**Acot9 – Acyl-coenzyme A thioesterase 9, mitochondrial, Mus musculus (entries 1 to 170 of 341)**

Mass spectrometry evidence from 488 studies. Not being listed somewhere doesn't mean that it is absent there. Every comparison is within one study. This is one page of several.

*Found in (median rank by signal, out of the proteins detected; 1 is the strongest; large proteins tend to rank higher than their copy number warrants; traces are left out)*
• sperm; no. 55 of 4200 (3 studies, 41 to 100)
• Y1 cells; no. 150 of 3400 (1 study)
• GT1-7 cells; no. 280 of 3700 (1 study)
• mini-oocytes; no. 370 of 6000 (1 study)
• C2C12 myotubes; no. 410 of 5400 (2 studies, 150 to 660)
• KP-1 cells; no. 370 of 3600 (1 study)
• fibroblasts; no. 560 of 7900 (1 study)
• cultured hippocampal neurons; no. 440 of 4400 (1 study)
• adipose tissue; no. 550 of 6500 (1 study)
• bone marrow inflammatory monocytes; no. 620 of 6700 (1 study)
• small cell lung cancer cells; no. 580 of 5700 (1 study)
• B cells; no. 650 of 7000 (2 studies, 450 to 850)
• thalamus; no. 740 of 8800 (1 study)
• dorsal root ganglion; no. 740 of 7900 (3 studies, 540 to 1400)
• glomeruli; no. 830 of 9700 (1 study)
• thoracic aorta; no. 750 of 7900 (1 study)
• CLU177 cells; no. 550 of 4100 (1 study)
• C2C12 cells; no. 670 of 6100 (2 studies, 510 to 840)
• epididymal white adipose tissue; no. 680 of 6200 (3 studies, 670 to 1500)
• kidney (Mus musculus with Mouse kidney parvovirus); no. 400 of 2100 (1 study)
• kidney tubules; no. 680 of 6100 (2 studies, 640 to 730)
• tenocytes; no. 700 of 6200 (1 study)
• cardiomyocytes; no. 560 of 3900 (2 studies, 490 to 630)
• brown adipose tissue; no. 620 of 4600 (9 studies, middle half 580 to 710)
• pluripotent stem cells; no. 780 of 7000 (1 study)
• pericytes; no. 670 of 5000 (1 study)
• liver-recruited macrophages; no. 660 of 4600 (1 study)
• muscle-tendon junction; no. 570 of 3400 (1 study)
• kidney; no. 740 of 5800 (19 studies, middle half 620 to 1200)
• cortical astrocytes; no. 790 of 6500 (1 study)
• hepatoma cells; no. 910 of 8600 (1 study)
• corpus callosum; no. 700 of 5100 (2 studies, 650 to 760)
• macrophages; no. 780 of 5500 (2 studies)
• embryonic fibroblasts; no. 750 of 5000 (17 studies, middle half 530 to 950)
• hippocampal neurons; no. 950 of 8000 (1 study)
• splenic red pulp macrophages; no. 860 of 6400 (1 study)
• Hoxb8-derived macrophages; no. 780 of 5100 (2 studies, 670 to 900)
• nucleus accumbens; no. 810 of 5400 (1 study)
• prefrontal cortex; no. 830 of 5500 (2 studies, 700 to 950)
• alveolar type 2 cells; no. 680 of 3700 (1 study)
• kidney glomerulus; no. 1100 of 8800 (1 study)
• heart left ventricle; no. 800 of 5000 (3 studies, 770 to 1200)
• brain endothelial cells; no. 630 of 3100 (3 studies, 430 to 660)
• KPK cells; no. 690 of 3700 (1 study)
• blood myeloid cells; no. 890 of 6000 (1 study)
• muscle stem cells; no. 880 of 5900 (2 studies, 830 to 930)
• TtT/GF cells; no. 510 of 2000 (1 study)
• gonadal white adipocytes; no. 1000 of 7600 (1 study)
• superior mesenteric artery; no. 580 of 2400 (1 study)
• AML12 cells; no. 900 of 5800 (2 studies, 700 to 1100)
• spinal cord macrophages; no. 1100 of 8400 (1 study)
• CD4+ T cells; no. 1000 of 7400 (3 studies, 750 to 1500)
• hypothalamus; no. 940 of 6200 (6 studies, 870 to 1800)
• visceral adipose tissue; no. 960 of 6300 (2 studies, 930 to 1000)
• ML-1 cells; no. 1000 of 7000 (1 study)
• paw skin; no. 1000 of 6900 (2 studies, 820 to 1300)
• naive CD8+ T cells; no. 870 of 4700 (2 studies, 600 to 1100)
• left ventricle; no. 870 of 4700 (4 studies, 850 to 1300)
• midbrain; no. 910 of 5100 (1 study)
• muscle; no. 790 of 3500 (2 studies, 650 to 930)
• MEF cells; no. 960 of 5100 (1 study)
• right ventricle; no. 910 of 4600 (3 studies, 890 to 990)
• glomerulus; no. 970 of 5200 (4 studies, 660 to 1300)
• CGR8 cells; no. 1100 of 6000 (1 study)
• skeletal muscle endothelial cells; no. 390 of 810 (1 study)
• LLC cells; no. 1000 of 5500 (1 study)
• mIMCD3 cells; no. 1000 of 5400 (1 study)
• soleus muscle; no. 990 of 5000 (3 studies, 630 to 1500)
• N9 microglia; no. 1100 of 6300 (1 study)
• AML cells; no. 1100 of 5600 (1 study)
• NIH-3T3 cells; no. 1000 of 5300 (6 studies, 590 to 1500)
• lung neutrophils; no. 940 of 4200 (1 study)
• CD8+ T cells; no. 1200 of 6700 (10 studies, middle half 1100 to 1500)
• full-grown oocytes; no. 960 of 4200 (1 study)
• pulmonary artery smooth muscle cells; no. 700 of 2200 (1 study)
• activated B cells; no. 1300 of 7800 (2 studies, 830 to 1800)
• aorta; no. 910 of 3600 (5 studies, 200 to 1200)
• testis; no. 1200 of 6200 (6 studies, 90 to 2800)
• bone marrow-derived macrophages; no. 1200 of 6100 (9 studies, middle half 1100 to 1300)
• quadriceps muscle; no. 990 of 4200 (2 studies, 860 to 1100)
• cardiac endothelial cells; no. 710 of 2100 (1 study)
• Th17 cells; no. 1000 of 4600 (2 studies, 660 to 1400)
• pancreatic cancer organoids; no. 1100 of 5100 (1 study)
• spleen; no. 1400 of 7500 (9 studies, middle half 1100 to 1600)
• lung; no. 1300 of 6300 (13 studies, middle half 980 to 1500)
• peritoneal macrophages; no. 1300 of 6800 (1 study)
• brain; no. 1100 of 5100 (29 studies, middle half 780 to 1300)
• dorsal root ganglion macrophages; no. 690 of 1900 (1 study)
• heart endothelial cells; no. 460 of 820 (1 study)
• heart; no. 1000 of 3900 (19 studies, middle half 770 to 1300)
• embryonic stem cells; no. 1200 of 5000 (15 studies, middle half 970 to 1400)
• subcutaneous adipose tissue; no. 1300 of 6200 (2 studies, 940 to 1600)
• gastric epithelial cells; no. 1100 of 4400 (1 study)
• IMG microglial cells; no. 1500 of 7700 (2 studies)
• MII oocytes; no. 1200 of 5200 (3 studies, 1000 to 1700)
• Neuro-2a cells; no. 1200 of 5200 (2 studies, 950 to 1500)
• striatum; no. 1400 of 6500 (5 studies, 640 to 2900)
• middle cerebral artery; no. 570 of 1100 (1 study)
• podocytes; no. 1500 of 7400 (1 study)
• oocytes; no. 1000 of 3600 (3 studies, 470 to 1700)
• γδT17 cells; no. 1400 of 6100 (1 study)
• gonadal adipose tissue; no. 1400 of 6400 (1 study)
• aortic arch; no. 780 of 1900 (2 studies, 420 to 1100)
• hepatocytes; no. 1500 of 7100 (2 studies)
• late 2-cell embryo; no. 1300 of 5200 (2 studies, 1000 to 1600)
• pancreatic cancer cells; no. 1500 of 7100 (1 study)
• cortex; no. 1200 of 4200 (3 studies, 1100 to 4100)
• subcutaneous white adipose tissue; no. 1400 of 6100 (3 studies, 890 to 1600)
• lung endothelial cells; no. 550 of 900 (1 study)
• Pfa1 embryonic fibroblasts; no. 810 of 1900 (1 study)
• tendon; no. 1000 of 3000 (2 studies, 560 to 1500)
• colon; no. 1500 of 6100 (6 studies, 690 to 2200)
• colon epithelial cells; no. 1500 of 6800 (3 studies, 1200 to 1700)
• 8-cell embryo; no. 1200 of 3900 (2 studies, 920 to 1400)
• naive CD4+ T cells; no. 920 of 2300 (2 studies, 770 to 1100)
• primary neurons; no. 1800 of 9200 (1 study)
• orthotopic ovarian tumor; no. 590 of 930 (1 study)
• cerebral cortex; no. 1400 of 5000 (6 studies, 590 to 2100)
• skin; no. 1000 of 2700 (3 studies, 880 to 1600)
• ileum; no. 1600 of 6100 (1 study)
• embryo head; no. 1700 of 7400 (1 study)
• cortico-hippocampal neurons; no. 1200 of 3800 (1 study)
• activated T cells; no. 960 of 2300 (1 study)
• cecal submucosal edema; no. 910 of 2100 (1 study)
• late 1-cell embryo; no. 1500 of 5200 (2 studies, 1100 to 1800)
• blood basophils; no. 1200 of 3700 (1 study)
• small mesenteric artery; no. 660 of 1100 (1 study)
• bone marrow; no. 1600 of 6200 (3 studies, 770 to 1700)
• nucleus pulposus; no. 1300 of 4300 (1 study)
• cerebral microvessels; no. 970 of 2300 (1 study)
• thymus; no. 1800 of 7900 (2 studies, 1700 to 1900)
• RAW264.7 cells; no. 1500 of 5100 (4 studies, 1100 to 2000)
• T cells; no. 1800 of 7400 (1 study)
• Hepa 1-6 cells; no. 1700 of 6100 (2 studies, 550 to 2800)
• tibialis anterior muscle; no. 940 of 2000 (3 studies, 860 to 1200)
• colon epithelium (Mus musculus with Citrobacter rodentium); no. 1700 of 6300 (1 study)
• stomach; no. 1900 of 7700 (3 studies, 1500 to 2100)
• blood progenitor cells; no. 1900 of 8300 (1 study)
• BV-2 cells; no. 1700 of 6100 (2 studies, 1500 to 1900)
• skeletal muscle; no. 1200 of 3200 (14 studies, middle half 770 to 1400)
• 4-cell embryo; no. 1300 of 3600 (2 studies, 1100 to 1500)
• cortical neurons; no. 1700 of 5900 (4 studies, 910 to 2200)
• gastrocnemius muscle; no. 1300 of 3800 (4 studies, 1300 to 1600)
• lineage-negative bone marrow cells; no. 1400 of 4000 (1 study)
• hepatocellular carcinoma tumor; no. 720 of 1100 (1 study)
• hippocampus; no. 1500 of 4800 (28 studies, middle half 1200 to 1900)
• T-cell blasts; no. 1400 of 4100 (1 study)
• MutuDC cells; no. 1800 of 6400 (1 study)
• distal colon; no. 1700 of 6000 (1 study)
• 2-cell embryo; no. 1100 of 2200 (1 study)
• sciatic nerve; no. 1800 of 6400 (5 studies, 1000 to 2000)
• bone marrow neutrophils; no. 1400 of 4100 (2 studies, 1300 to 1600)
• large intestine; no. 1900 of 7300 (1 study)
• Th2 cells; no. 1900 of 7100 (1 study)
• cortical thymic epithelial cells; no. 1200 of 2900 (1 study)
• colon (Mus musculus with Citrobacter rodentium); no. 1600 of 4700 (1 study)
• ovary; no. 2000 of 6900 (2 studies, 1400 to 2600)
• immortalized macrophages; no. 1700 of 4900 (1 study)
• pancreas; no. 2100 of 7400 (2 studies, 1800 to 2400)
• submandibular gland; no. 1500 of 3900 (1 study)
• spinal cord neural stem cells; no. 1800 of 5400 (1 study)
• calvaria; no. 1700 of 4600 (1 study)
• microglia; no. 1900 of 6000 (7 studies, 1100 to 3500)
• morula; no. 1600 of 4300 (2 studies, 1600 to 1700)
• proximal colon; no. 1900 of 5900 (1 study)
• 1-cell embryo; no. 1300 of 2500 (1 study)
• marginal zone B cells; no. 1800 of 4900 (1 study)
• splenic marginal zone B cells; no. 1800 of 4900 (1 study)
• spinal cord; no. 1600 of 3400 (4 studies, 1000 to 2000)
• MIN6 cells; no. 2500 of 8300 (1 study)